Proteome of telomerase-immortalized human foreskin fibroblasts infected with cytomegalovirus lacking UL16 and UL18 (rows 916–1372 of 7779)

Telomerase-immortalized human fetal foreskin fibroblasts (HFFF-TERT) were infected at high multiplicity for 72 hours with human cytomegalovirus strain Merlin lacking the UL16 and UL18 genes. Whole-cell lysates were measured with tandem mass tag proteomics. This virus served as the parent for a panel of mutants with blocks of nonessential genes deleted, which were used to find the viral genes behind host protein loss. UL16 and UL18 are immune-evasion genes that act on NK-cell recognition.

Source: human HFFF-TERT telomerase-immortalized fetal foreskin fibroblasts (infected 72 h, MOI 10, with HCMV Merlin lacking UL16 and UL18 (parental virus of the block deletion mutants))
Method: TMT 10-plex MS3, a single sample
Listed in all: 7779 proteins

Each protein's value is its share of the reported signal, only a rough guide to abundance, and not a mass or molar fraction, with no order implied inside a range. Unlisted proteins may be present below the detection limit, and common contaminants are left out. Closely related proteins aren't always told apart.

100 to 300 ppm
Gene	Matched species
ABCD3	Homo sapiens
ACADM	Homo sapiens
ACAP2	Homo sapiens
ACOT9	Homo sapiens
ACOX1	Homo sapiens
ACSL1	Homo sapiens
ACSL4	Homo sapiens
ACTR1B	Homo sapiens
ACTR3	Homo sapiens
ADRM1	Homo sapiens
AGL	Homo sapiens
AK2	Homo sapiens
ALDH3A2	Homo sapiens
ALDH7A1	Homo sapiens
ALYREF	Homo sapiens
AMPD2	Homo sapiens
ANK1	Homo sapiens
ANKHD1	Homo sapiens
ANKLE2	Homo sapiens
ANKRD17	Homo sapiens
ANP32B	Homo sapiens
ANXA11	Homo sapiens
AP1B1	Homo sapiens
AP1G1	Homo sapiens
APEH	Homo sapiens
API5	Homo sapiens
APMAP	Homo sapiens
ARF1	Homo sapiens
ARFGAP3	Homo sapiens
ARHGAP17	Homo sapiens
ARMT1	Homo sapiens
ASS1	Homo sapiens
ATP13A1	Homo sapiens
ATP2A3	Homo sapiens
ATP5PO	Homo sapiens
ATP6V1C1	Homo sapiens
ATP6V1H	Homo sapiens
BANF1	Homo sapiens
BIRC6	Homo sapiens
BMS1	Homo sapiens
BPNT1	Homo sapiens
BUB3	Homo sapiens
CAMK2D	Homo sapiens
CAP2	Homo sapiens
CAPG	Homo sapiens
CAPRIN1	Homo sapiens
CARMIL1	Homo sapiens
CAVIN3	Homo sapiens
CBR3	Homo sapiens
CCDC93	Homo sapiens
CDK11B	Homo sapiens
CDK5RAP2	Homo sapiens
CDKN2AIP	Homo sapiens
CDV3	Homo sapiens
CEBPZ	Homo sapiens
CELF1	Homo sapiens
CGN	Homo sapiens
CHCHD3	Homo sapiens
CHD1	Homo sapiens
CHD3	Homo sapiens
CHERP	Homo sapiens
CHMP1B	Homo sapiens
CHMP2A	Homo sapiens
CHMP2B	Homo sapiens
CHMP4B	Homo sapiens
CHTOP	Homo sapiens
CKAP2	Homo sapiens
CKB	Homo sapiens
CLINT1	Homo sapiens
CLPX	Homo sapiens
CNN1	Homo sapiens
COG2	Homo sapiens
COG3	Homo sapiens
COG7	Homo sapiens
COL1A1	Homo sapiens
COLGALT1	Homo sapiens
COPS3	Homo sapiens
CPD	Homo sapiens
CRAT	Homo sapiens
CRKL	Homo sapiens
CRTAP	Homo sapiens
CRYBG3	Homo sapiens
CSNK2A1	Homo sapiens
CTNNA1	Homo sapiens
CTSA	Homo sapiens
CUL1	Homo sapiens
CUL2	Homo sapiens
CUL4A	Homo sapiens
CUL5	Homo sapiens
CUX1	Homo sapiens
CYB5R3	Homo sapiens
CYCS	Homo sapiens
DAP	Homo sapiens
DBI	Homo sapiens
DCTN2	Homo sapiens
DDX18	Homo sapiens
DDX19B	Homo sapiens
DDX39A	Homo sapiens
DDX6	Homo sapiens
DEK	Homo sapiens
DERA	Homo sapiens
DGKA	Homo sapiens
DIDO1	Homo sapiens
DIS3	Homo sapiens
DKC1	Homo sapiens
DLAT	Homo sapiens
DNAJB11	Homo sapiens
DNAJC8	Homo sapiens
DNM2	Homo sapiens
DNMT1	Homo sapiens
DSTN	Homo sapiens
EBNA1BP2	Homo sapiens
EHD4	Homo sapiens
EIF2B3	Homo sapiens
EIF3H	Homo sapiens
EIF3J	Homo sapiens
EIF3M	Homo sapiens
EIF4H	Homo sapiens
ELAC2	Homo sapiens
ELP1	Homo sapiens
EMC1	Homo sapiens
EMILIN1	Homo sapiens
ENAH	Homo sapiens
ENO2	Homo sapiens
EPHX1	Homo sapiens
EPPK1	Homo sapiens
ERAP1	Homo sapiens
ERC1	Homo sapiens
ERH	Homo sapiens
ERLEC1	Homo sapiens
ERO1A	Homo sapiens
ESD	Homo sapiens
EXOC2	Homo sapiens
EXOSC10	Homo sapiens
FAM114A1	Homo sapiens
FAM98A	Homo sapiens
FBLN2	Homo sapiens
FHL1	Homo sapiens
FKBP15	Homo sapiens
FKBP3	Homo sapiens
FLOT1	Homo sapiens
FLOT2	Homo sapiens
FRYL	Homo sapiens
FUBP3	Homo sapiens
FXR1	Homo sapiens
G3BP2	Homo sapiens
GAK	Homo sapiens
GALNT2	Homo sapiens
GBF1	Homo sapiens
GIGYF2	Homo sapiens
GLS	Homo sapiens
GMDS	Homo sapiens
GNA13	Homo sapiens
GOLGA5	Homo sapiens
GOPC	Homo sapiens
GOT1	Homo sapiens
GRB2	Homo sapiens
GRPEL1	Homo sapiens
GSS	Homo sapiens
GSTM1	Homo sapiens
GSTM2	Homo sapiens
GTF2I	Homo sapiens
GTF3C1	Homo sapiens
GTPBP4	Homo sapiens
HAGH	Homo sapiens
HBS1L	Homo sapiens
HDGFL2	Homo sapiens
HEBP1	Homo sapiens
HECTD1	Homo sapiens
HERC2	Homo sapiens
HGS	Homo sapiens
HNRNPH3	Homo sapiens
HPCAL1	Homo sapiens
HS1BP3	Homo sapiens
HTRA1	Homo sapiens
IDH3A	Homo sapiens
IFIT1	Homo sapiens
IK	Homo sapiens
INF2	Homo sapiens
INPPL1	Homo sapiens
IPO7	Homo sapiens
ITGA2	Homo sapiens
ITGAV	Homo sapiens
IVD	Homo sapiens
JPT2	Homo sapiens
KIF13B	Homo sapiens
KIF2A	Homo sapiens
KIF5A	Homo sapiens
LACTB2	Homo sapiens
LARP7	Homo sapiens
LIG3	Homo sapiens
LMAN1	Homo sapiens
LOXL2	Homo sapiens
LRBA	Homo sapiens
LRRC59	Homo sapiens
LTN1	Homo sapiens
LYAR	Homo sapiens
MANF	Homo sapiens
MAP1S	Homo sapiens
MAP7D1	Homo sapiens
MAPK1	Homo sapiens
MCM2	Homo sapiens
MCM6	Homo sapiens
MCM7	Homo sapiens
MCTS1	Homo sapiens
MESD	Homo sapiens
METAP2	Homo sapiens
MFGE8	Homo sapiens
MIA2	Homo sapiens
MRPL39	Homo sapiens
MRPS22	Homo sapiens
MSH6	Homo sapiens
MTA2	Homo sapiens
MTAP	Homo sapiens
MTHFD2	Homo sapiens
MYL6B	Homo sapiens
MYO9B	Homo sapiens
NAA10	Homo sapiens
NAA25	Homo sapiens
NACA	Homo sapiens
NAPA	Homo sapiens
NAPG	Homo sapiens
NAT10	Homo sapiens
NDRG1	Homo sapiens
NDUFV2	Homo sapiens
NEDD8	Homo sapiens
NFKB1	Homo sapiens
NIBAN2	Homo sapiens
NIPBL	Homo sapiens
NIT2	Homo sapiens
NOP58	Homo sapiens
NPLOC4	Homo sapiens
NSFL1C	Homo sapiens
NT5E	Homo sapiens
NUFIP2	Homo sapiens
NUP107	Homo sapiens
NUP133	Homo sapiens
NUP155	Homo sapiens
NUP188	Homo sapiens
NUP205	Homo sapiens
NUTF2	Homo sapiens
OAT	Homo sapiens
OGA	Homo sapiens
OSBPL8	Homo sapiens
P4HA2	Homo sapiens
PAICS	Homo sapiens
PBRM1	Homo sapiens
PBXIP1	Homo sapiens
PCM1	Homo sapiens
PCNT	Homo sapiens
PDAP1	Homo sapiens
PDHA1	Homo sapiens
PDIA6	Homo sapiens
PDS5A	Homo sapiens
PES1	Homo sapiens
PEX14	Homo sapiens
PFAS	Homo sapiens
PFN2	Homo sapiens
PGK2	Homo sapiens
PGM2	Homo sapiens
PHF3	Homo sapiens
PHPT1	Homo sapiens
PICALM	Homo sapiens
PIK3C2A	Homo sapiens
PLCB3	Homo sapiens
PML	Homo sapiens
PNPT1	Homo sapiens
PPID	Homo sapiens
PPIF	Homo sapiens
PPIL1	Homo sapiens
PPME1	Homo sapiens
PRKAR2A	Homo sapiens
PRKCA	Homo sapiens
PRKCD	Homo sapiens
PRMT5	Homo sapiens
PRPF3	Homo sapiens
PRPS2	Homo sapiens
PRRC2B	Homo sapiens
PSIP1	Homo sapiens
PSMA4	Homo sapiens
PSMA5	Homo sapiens
PSMB1	Homo sapiens
PSMB6	Homo sapiens
PSMD13	Homo sapiens
PSMD4	Homo sapiens
PSMD6	Homo sapiens
PSME1	Homo sapiens
PSME2	Homo sapiens
PSPC1	Homo sapiens
PTPN12	Homo sapiens
PTPN23	Homo sapiens
PUM1	Homo sapiens
PYCR1	Homo sapiens
RAB11FIP5	Homo sapiens
RAB14	Homo sapiens
RAB3GAP1	Homo sapiens
RALB	Homo sapiens
RB1	Homo sapiens
RBM12	Homo sapiens
RBM26	Homo sapiens
RBM27	Homo sapiens
RBM28	Homo sapiens
RBM39	Homo sapiens
RBM4	Homo sapiens
RETSAT	Homo sapiens
RHOC	Homo sapiens
RIF1	Homo sapiens
RNF20	Homo sapiens
RNF40	Homo sapiens
RNH1	Homo sapiens
RPAP3	Homo sapiens
RPL11	Homo sapiens
RPL15	Homo sapiens
RPL18	Homo sapiens
RPL19	Homo sapiens
RPL26	Homo sapiens
RPL36AL	Homo sapiens
RPLP2	Homo sapiens
RPN2	Homo sapiens
RPS15	Homo sapiens
RPS15A	Homo sapiens
RPS18	Homo sapiens
RPS21	Homo sapiens
RPS4Y1	Homo sapiens
RPS5	Homo sapiens
RPS7	Homo sapiens
RPS8	Homo sapiens
RPSA	Homo sapiens
RRP1	Homo sapiens
RTCA	Homo sapiens
RTRAF	Homo sapiens
S100A10	Homo sapiens
S100A11	Homo sapiens
SACM1L	Homo sapiens
SAR1B	Homo sapiens
SARNP	Homo sapiens
SDHB	Homo sapiens
SEC22B	Homo sapiens
SEC23B	Homo sapiens
SEC24C	Homo sapiens
SEPTIN11	Homo sapiens
SEPTIN4	Homo sapiens
SEPTIN8	Homo sapiens
SERPINB1	Homo sapiens
SERPINB8	Homo sapiens
SERPINE2	Homo sapiens
SET	Homo sapiens
SGTA	Homo sapiens
SH3GL1	Homo sapiens
SHTN1	Homo sapiens
SKP1	Homo sapiens
SLC25A24	Homo sapiens
SLC25A4	Homo sapiens
SLC25A5	Homo sapiens
SLC3A2	Homo sapiens
SLMAP	Homo sapiens
SMARCA2	Homo sapiens
SMC4	Homo sapiens
SMG1	Homo sapiens
SMG8	Homo sapiens
SMTN	Homo sapiens
SNRPA	Homo sapiens
SNRPB	Homo sapiens
SNW1	Homo sapiens
SNX1	Homo sapiens
SNX2	Homo sapiens
SOD1	Homo sapiens
SON	Homo sapiens
SORD	Homo sapiens
SPART	Homo sapiens
SPECC1L	Homo sapiens
SRSF4	Homo sapiens
SSBP1	Homo sapiens
SSRP1	Homo sapiens
ST13	Homo sapiens
STAT3	Homo sapiens
STK3	Homo sapiens
STK39	Homo sapiens
STMN1	Homo sapiens
STUB1	Homo sapiens
STXBP3	Homo sapiens
SUCLG2	Homo sapiens
SUGT1	Homo sapiens
SYNE3	Homo sapiens
TACC1	Homo sapiens
TACC2	Homo sapiens
TAF15	Homo sapiens
TAX1BP1	Homo sapiens
TBC1D15	Homo sapiens
TBCA	Homo sapiens
TCERG1	Homo sapiens
TDRD7	Homo sapiens
TGFBI	Homo sapiens
THOC2	Homo sapiens
TIAL1	Homo sapiens
TMED10	Homo sapiens
TMED2	Homo sapiens
TMEM214	Homo sapiens
TMOD3	Homo sapiens
TMPO	Homo sapiens
TMX3	Homo sapiens
TNRC6B	Homo sapiens
TNS3	Homo sapiens
TOR1AIP1	Homo sapiens
TRIM25	Homo sapiens
TRIO	Homo sapiens
TRIOBP	Homo sapiens
TRIP10	Homo sapiens
TRIP12	Homo sapiens
TRM1	Human cytomegalovirus
TRMT10C	Homo sapiens
TRMT6	Homo sapiens
TRS1	Human cytomegalovirus
TRX2	Human cytomegalovirus
TSC2	Homo sapiens
TSNAX	Homo sapiens
TWF1	Homo sapiens
TXLNA	Homo sapiens
UBE2V1	Homo sapiens
UBR5	Homo sapiens
UBTF	Homo sapiens
UBXN1	Homo sapiens
UFD1	Homo sapiens
UL104	Human cytomegalovirus
UL123	Human cytomegalovirus
UL148	Human cytomegalovirus
UL35	Human cytomegalovirus
UPF2	Homo sapiens
UQCRC1	Homo sapiens
UQCRC2	Homo sapiens
USP24	Homo sapiens
USP47	Homo sapiens
UTP14A	Homo sapiens
VAC14	Homo sapiens
VASP	Homo sapiens
VBP1	Homo sapiens
VCPIP1	Homo sapiens
VDAC3	Homo sapiens
VPS13C	Homo sapiens
VPS26A	Homo sapiens
VPS39	Homo sapiens
WASF2	Homo sapiens
WASHC5	Homo sapiens
WDR11	Homo sapiens
WFS1	Homo sapiens
XRN1	Homo sapiens
YBX3	Homo sapiens
YTHDF3	Homo sapiens
ZC3H11A	Homo sapiens
ZC3H15	Homo sapiens
ZC3H18	Homo sapiens
ZFR	Homo sapiens
ZMPSTE24	Homo sapiens
ZNF622	Homo sapiens
ZRANB2	Homo sapiens
ZW10	Homo sapiens
ZZEF1	Homo sapiens